== Sterol 14-demethylase (CYP51G1), Arabidopsis thaliana [Q9SAA9] ==

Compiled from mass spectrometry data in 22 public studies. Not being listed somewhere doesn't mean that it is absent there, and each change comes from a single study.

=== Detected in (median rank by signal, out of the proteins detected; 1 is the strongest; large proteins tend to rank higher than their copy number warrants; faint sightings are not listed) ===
root: #1000 of 6600 (5 studies, 360 to 1800)
seed: #1500 of 7800 (1 study)
mature pollen: #1700 of 3700 (1 study)
shoot: #2400 of 6000 (3 studies, 1400 to 2700)
seedling: #2300 of 4700 (7 studies, 1200 to 3100)
cell suspension culture: #2400 of 4800 (1 study)
whole plant: #3100 of 6500 (3 studies, 2000 to 6400)

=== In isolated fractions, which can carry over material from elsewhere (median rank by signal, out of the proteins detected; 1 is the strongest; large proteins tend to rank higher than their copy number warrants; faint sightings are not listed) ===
seed, polysomes: #1100 of 6400 (1 study)
inflorescence, nuclei-enriched extract: #910 of 3200 (1 study)
seed, monosomes: #1700 of 6300 (1 study)

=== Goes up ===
shoots of 14-day-old Arabidopsis thaliana seedlings grown on MS Gelzan plates; proUBQ10::sfGFP-MfnG (OMY-producing) vs wild type: 2× (n=3)

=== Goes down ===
whole seedlings of Arabidopsis thaliana Col-0 grown 3 days in the dark; 24 h white light vs 0 h (etiolated): 2.2× (n=3)
whole seedlings of Arabidopsis thaliana Col-0 grown 3 days in the dark; 48 h white light vs 0 h (etiolated): 2.9× (n=3)
whole seedlings of Arabidopsis thaliana Col-0 grown 3 days in the dark; 72 h white light vs 0 h (etiolated): 2.5× (n=3)
whole seedlings of Arabidopsis thaliana Col-0 grown 3 days in the dark; 96 h white light vs 0 h (etiolated): 2.6× (n=3)
Arabidopsis thaliana Col-0 plants; carbon starvation vs control with carbon: 5.1× (n=4)
Arabidopsis thaliana plants; carbon starvation vs control with carbon, in atg7 knockout: 2.9× (n=4)
Arabidopsis thaliana plants; nitrogen starvation vs control with nitrogen, in atg7 knockout: 1.8× (n=4)
Arabidopsis thaliana plants; carbon starvation vs control with carbon, in atg8 nine-gene mutant: 4× (n=4)

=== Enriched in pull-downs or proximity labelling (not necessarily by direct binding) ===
click-enriched newly synthesized proteins from Arabidopsis thaliana seedlings; AHA-labelled click enrichment vs no-AHA control: 2.4× (n=4)
streptavidin pull-downs from 7-day-old Arabidopsis thaliana seedlings expressing TurboID-Venus-ROP6 vs streptavidin pull-downs from 7-day-old Arabidopsis thaliana seedlings expressing TurboID-YFP; TurboID-ROP6 pull-down vs TurboID-YFP alone, both mock-treated: quantified only in ROP6 mock (n=3)

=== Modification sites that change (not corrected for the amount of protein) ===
K147 ubiquitination (K-ε-GG) (Q9SAA9): 10-day-old Arabidopsis thaliana seedlings; dexamethasone (10 µM, 6 h, VND7 induction) vs mock, in VND7-VP16-GR line: quantified only in VND7 DEX (n=4)